**Protein composition of mouse cerebellum from Aldh5a1 knockout and wild-type mice (rows 1–354 of 6032)**

Cerebellum was dissected from adult Aldh5a1 knockout mice, which lack the GABA-degrading enzyme succinic semialdehyde dehydrogenase, and from wild-type mice. The whole tissue was analysed by label-free data-independent proteomics. The genotypes are pooled, so the list reflects cerebellar tissue in general.

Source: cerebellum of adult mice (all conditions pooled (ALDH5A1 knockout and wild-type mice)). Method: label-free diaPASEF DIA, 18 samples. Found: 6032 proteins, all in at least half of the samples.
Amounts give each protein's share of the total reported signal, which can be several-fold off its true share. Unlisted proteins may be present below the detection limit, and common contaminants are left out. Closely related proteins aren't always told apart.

gene,accession,amount (ppm)
H2ac4/H2ac6/H2ac7/…,C0HKE1,37000
Mbp,P04370,17000
Atp1a2,Q6PIE5,15000
H2bc7/H2bc12,P10853,9300
Atp5f1b,P56480,9100
Hspa8,P63017,8700
Calm1/Calm2/Calm3,P0DP26,7700
Eef1a1,P10126,7100
H1-4,P43274,6500
H1-3,P43277,6400
Ckb,Q04447,6100
Atp5f1a,Q03265,6100
Dpysl2,O08553,5600
Aldoa,P05064,5200
Tubb4b,P68372,4600
Marcks,P26645,4500
Ywhae,P62259,4100
H4c1,P62806,4100
Cnp,P16330,4000
Aldoc,P05063,3900
Atp1a3,Q6PIC6,3900
H1-1,P43275,3700
Actb,P60710,3500
Tubb2a,Q7TMM9,3400
Slc25a4,P48962,3300
Basp1,Q91XV3,3300
Pcp4,P63054,3300
Gpm6a,P35802,3200
Atp1a1,Q8VDN2,3200
Mif,P34884,3200
Mapt,A2A5Y6,3100
Tubb5,P99024,2900
Slc25a5,P51881,2900
Hspa1b,P17879,2800
Atp1b1,P14094,2800
Hnrnpk,P61979,2800
Atp5f1c,Q91VR2,2700
Atp5pd,Q9DCX2,2600
Aco2,Q99KI0,2600
Thy1,P01831,2600
Sptan1,A3KGU5,2600
Ywhag,P61982,2600
Crmp1,Q6P1J1,2500
Plp1,P60202,2400
Hsp90ab1,P11499,2400
Slc1a6,O35544,2400
Tpi1,P17751,2400
Sod1,P08228,2300
Tubb2b,Q9CWF2,2300
Sncb,Q91ZZ3,2300
Dbi,D3Z563,2300
Ywhaz,P63101,2200
Gfap,P03995,2200
Calb1,P12658,2200
Hspa1l,P16627,2200
Ywhaq,P68254,2100
Ldha,P06151,2100
Got1,P05201,2100
Vim,P20152,2100
Gapdh,P16858,2100
Prdx5,P99029,2100
H1-5,P43276,2000
Ldhb,P16125,2000
Stxbp1,O08599,2000
Ywhah,P68510,2000
Mdh1,P14152,2000
Arhgap22,Q8BL80,2000
Hnrnpa2b1,O88569,2000
Pgk1,P09411,1900
Prdx2,Q61171,1900
Ncam1,P13595,1900
Cox5a,P12787,1900
Atp5mf,P56135,1900
Calb2,Q08331,1900
Dpysl3,E9PWE8,1800
Txn,P10639,1800
Cs,Q9CZU6,1800
Cox5b,P19536,1800
Actbl2,Q8BFZ3,1800
Fabp7,P51880,1700
Cltc,Q68FD5,1700
Tubb3,Q9ERD7,1700
Nefm,P08553,1700
Gnb1,P62874,1700
Ckm,P07310,1600
Alb,P07724,1600
Gnao1,P18872,1600
Eno2,P17183,1600
Hnrnpu,Q8VEK3,1600
Tuba1b,P05213,1600
Ndrg2,Q9QYG0,1500
Ina,P46660,1500
Vdac1,Q60932,1500
Hspa5,P20029,1500
Uqcrc1,Q9CZ13,1500
Sh3gl2,Q62420,1500
Hspd1,P63038,1500
Nme1,P15532,1500
Tubb4a,Q9D6F9,1400
Pvalb,P32848,1400
Cox4i1,P19783,1400
Abat,P61922,1400
Fabp5,Q05816,1400
Pgam1,Q9DBJ1,1400
Ddah1,Q9CWS0,1400
Cfl1,P18760,1400
Atp2a2,O55143,1400
Rps27a,P62983,1400
Hnrnpf,Q9Z2X1,1400
Hpca,P84075,1400
Pkm,P52480,1300
Vcp,Q01853,1300
Hmgb1,P63158,1300
Atp1b2,P14231,1300
Ube2n,P61089,1300
Hspe1,Q64433,1300
Got2,P05202,1300
Hnrnpa1,P49312,1300
Nefl,P08551,1300
Tuba3a,P05214,1300
Fkbp1a,P26883,1300
Uchl1,Q9R0P9,1200
Ywhab,Q9CQV8,1200
Pcbp2,Q61990,1200
Hnrnpd,Q60668,1200
Eef2,P58252,1100
Atp6v1a,P50516,1100
Map1a,Q9QYR6,1100
Hsp90aa1,P07901,1100
Uba1,Q02053,1100
Eno1,P17182,1100
Gnai2,P08752,1100
Cox7c,P17665,1100
Csl,Q80X68,1100
Hmgb2,P30681,1100
Mdh2,P08249,1100
Cox7a2,P48771,1100
Apoa1,Q00623,1100
Cntn1,P12960,1100
Itpr1,P11881,1100
Ndufa4,Q62425,1100
Slc25a12,Q8BH59,1100
Gpi,P06745,1100
Atp5mk,Q78IK2,1100
Eef1a2,P62631,1000
Cend1,Q9JKC6,1000
Lmnb1,P14733,1000
Snca,O55042,1000
Glud1,P26443,1000
Atp2b1,G5E829,1000
Septin7,O55131,1000
Gdi2,Q61598,1000
Hk1,P17710,1000
H3-5/H3-3a,P02301,1000
Rab11b,P46638,1000
Hnrnpl,G5E924,1000
Scrn1,Q9CZC8,990
Idh3a,Q9D6R2,990
H2ac21,Q64522,980
Dnm1,A0A0J9YUN4,980
Atp5f1d,Q9D3D9,960
Dld,O08749,960
Hsp90b1,P08113,960
Mtatp8,P03930,950
Gm20441,G3UYJ7,940
Phb1,P67778,930
Myl6,Q60605,930
Syn1,O88935,930
Ppp3ca,P63328,930
Sv2a,Q9JIS5,920
Eno3,P21550,920
Slc4a4,O88343,920
Atp12a,Q9Z1W8,910
Uqcrc2,Q9DB77,900
Ppp2r1a,Q76MZ3,900
Prkcg,P63318,900
Atp2a3,Q64518,890
H2az1/H2az2,P0C0S6,890
Hspa9,P38647,880
Fus,P56959,880
Tubb1,A2AQ07,870
Rplp2,P99027,870
Rps14,P62264,860
Atp6v0d1,P51863,860
Dpysl4,O35098,860
Pdia3,P27773,860
Eif4a2,P10630,860
Marcksl1,P28667,850
Vdac3,Q60931,850
Atp6v1b1,Q91YH6,850
Rpsa,P14206,840
V9GX06,V9GX06,840
Hint1,P70349,840
Amph,Q7TQF7,830
Slc1a2,P43006,830
Wdr1,O88342,830
Gdi1,P50396,830
Dync1h1,Q9JHU4,820
Atp6v1b2,P62814,820
Cycs,P62897,820
Rps20,P60867,810
Calr,P14211,810
Ahcyl2,F8WGT1,810
Sdhb,Q9CQA3,810
Vdac2,Q60930,800
Srsf1,Q6PDM2,800
Suclg1,Q9WUM5,790
Rps12,P63323,780
Slc25a3,Q8VEM8,780
Hnrnpa0,Q9CX86,780
Ppp2cb,P62715,770
Pfn2,Q9JJV2,770
Camk2b,Q5SVJ0,760
Srsf3,P84104,760
Bsg,P18572,760
Tpm3,D3Z6I8,760
Slc25a22,Q9D6M3,750
Ndufs3,Q9DCT2,750
Pebp1,P70296,740
Sptbn1,Q62261,740
Map1b,P14873,740
Rps10,P63325,730
Apoe,P08226,730
Rrn3,B2RS91,730
Hnrnph2,P70333,730
Sptbn2,Q68FG2,720
Ppia,P17742,720
Syp,Q62277,710
Sdha,Q8K2B3,710
Gnb2,P62880,710
Pklr,E9Q509,700
Atp2b2,Q9R0K7,700
Eif5a,P63242,700
Bin1,O08539,700
Ca8,P28651,690
Ppib,P24369,690
Cox6a1,P43024,680
Clta,B1AWE0,680
Ran,P62827,680
Ddah2,Q99LD8,670
Map1lc3b,Q9CQV6,670
Dbn1,Q9QXS6,670
Rabl3,Q9D4V7,670
Rhoa,Q9QUI0,670
Rac1,P63001,670
Hopx,Q8R1H0,660
Rps3,P62908,660
Hpcal1,P62748,660
Fscn1,Q61553,660
Dstn,Q9R0P5,650
Anp32a,O35381,650
Ddx39b,Q9Z1N5,650
Prdx3,P20108,650
Syngr1,O55100,640
Rtn4,Q99P72,640
Rpl14,Q9CR57,640
Tardbp,Q921F2,640
Ddx5,Q61656,640
Ptprz1,B9EKR1,640
Vsnl1,P62761,630
Atp5me,Q06185,630
Rpl27a,P14115,630
Cbr1,P48758,630
Sfpq,Q8VIJ6,630
Sucla2,Q9Z2I9,620
Pfkm,P47857,620
Idh1,O88844,620
Ppp1cb,P62141,620
Rps9,Q6ZWN5,610
Ogdh,Q60597,610
Ddt,O35215,610
Rpl8,P62918,600
Mog,Q61885,600
Rpl12,P35979,600
Glo1,Q9CPU0,590
Tufm,Q8BFR5,590
Psip1,Q99JF8,590
Snap25,P60879,590
Anp32b,Q9EST5,590
Prdx6,Q6GT24,590
Capzb,P47757,590
Syngr3,Q8R191,580
Ndufs2,Q91WD5,580
Tmpo,Q61029,580
Cdc42,P60766,570
Mapk1,P63085,570
Prdx1,P35700,570
Ptges3,Q9R0Q7,570
Uqcrfs1,Q9CR68,570
Ndufs1,Q91VD9,570
Rac3,P60764,560
Oxct1,Q9D0K2,560
Matr3,Q8K310,560
Phyhipl,Q8BGT8,550
Eftud2,O08810,550
Nsf,P46460,550
Actr3,Q99JY9,550
Sod2,P09671,550
Dpysl5,Q9EQF6,540
Map2,P20357,540
Nipsnap2,Q7TMG8,540
Atox1,O08997,540
Arf3/Arf1,P61205,540
Gstm7,Q80W21,540
Nefh,P19246,540
Sumo3,Q9Z172,530
Rps25,P62852,530
Map4,P27546,530
Cplx2,P84086,530
Slc6a11,P31650,530
Atp1a4,Q9WV27,530
Cpne5,Q8JZW4,520
Trim28,Q62318,520
Cct2,P80314,510
Erh,P84089,510
Phgdh,Q61753,510
Stx1b,P61264,510
Kmt2a,P55200,500
Rpl7a,P12970,500
Rps13,P62301,500
Eef1g,Q9D8N0,500
Syt1,P46096,500
Otub1,Q7TQI3,490
Pcsk1n,Q9QXV0,490
Ctsb,P10605,490
Rab14,Q91V41,490
Cox6c,Q9CPQ1,490
Acp1,Q561M1,490
Cadps2,Q8BYR5,490
Ndufc2,Q9CQ54,490
Hnrnpr,Q8VHM5,490
E9Q035,E9Q035,490
Mtco2,P00405,480
Ncl,P09405,480
Pdhb,Q9D051,480
Hnrnpm,Q9D0E1,480
Tpt1,P63028,480
Cmpk1,Q9DBP5,480
Gap43,P06837,480
Pgrmc1,O55022,480
Cyc1,Q9D0M3,480
Sfxn5,Q925N0,470
Khsrp,Q3U0V1,470
Dnajc11,Q5U458,470
Aldh1l1,Q8R0Y6,470
Atp6v0a1,Q9Z1G4,470
Rph3a,P47708,470
V9GXQ2,V9GXQ2,470
Nfasc,A0A087WPX3,470
Gpr37l1,Q99JG2,470
Vapa,Q9WV55,470
Ccnt2,Q7TQK0,470
Cisd1,Q91WS0,460
P4hb,P09103,460

Histones rank unusually high, which fits the densely packed nuclei of the granule cell layer. Cerebellum-typical proteins appear near the top, including the Purkinje cell proteins Pcp4 and Slc1a6 (EAAT4), aldolase C, and the myelin proteins Mbp, Plp1 and Cnp. Beta-globin heads the list because the brains were not perfused and retained blood.